== 1-Carboxyethylisoleucine ==

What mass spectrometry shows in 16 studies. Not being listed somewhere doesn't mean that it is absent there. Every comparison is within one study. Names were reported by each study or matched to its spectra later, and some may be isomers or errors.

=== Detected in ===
- blood plasma (Homo sapiens); 5 studies
- blood plasma (Mus musculus); 2 studies
- right ventricle (Rattus norvegicus); 2 studies
- blood serum (Homo sapiens); 1 study
- blood serum (Homo sapiens with Plasmodium falciparum); 1 study
- urine (Homo sapiens); 1 study
- fallopian tube epithelial cells (Homo sapiens); 1 study
- ovarian cancer cells (Homo sapiens); 1 study
- blood plasma (Mus musculus with Plasmodium chabaudi); 1 study
- heart (Mus musculus); 1 study
- blood serum (Mus musculus); 1 study
- colon mucosa (Mus musculus); 1 study
- edible part (Olea europaea); 1 study
- feces (microbial community with Homo sapiens); 1 study

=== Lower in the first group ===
- SC144 vs vehicle, both in monocrotaline rats, in right ventricular free wall of adult male rats: 2-fold (n=10)